## Gallus gallus PDE6D (Retinal rod rhodopsin-sensitive cGMP 3',5'-cyclic phosphodiesterase subunit delta)

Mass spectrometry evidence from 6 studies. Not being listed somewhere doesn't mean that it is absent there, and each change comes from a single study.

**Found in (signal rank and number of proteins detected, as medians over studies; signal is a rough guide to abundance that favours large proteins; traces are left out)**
- brain | no. 1600 of 6300 (1 study)
- chondrogenic micromass culture | no. 2400 of 5900 (1 study)
- bursa of Fabricius (Gallus gallus with Reticuloendotheliosis virus) | no. 3100 of 5600 (1 study)
- DT40 cells | no. 3300 of 6100 (1 study)
- midbrain | no. 3400 of 5800 (1 study)

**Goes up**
- day 15 vs day 1 of chondrogenic culture, in chondrogenic micromass cultures from chicken embryonic limb bud chondroprogenitor cells: 2.3x (n=3)
- day 6 vs day 1 of chondrogenic culture, in chondrogenic micromass cultures from chicken embryonic limb bud chondroprogenitor cells: 1.9x (n=3)

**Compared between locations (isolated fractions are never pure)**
- migrasomes (collagen) vs cell body, in Gallus gallus embryo cells: 1.5x higher (n=3)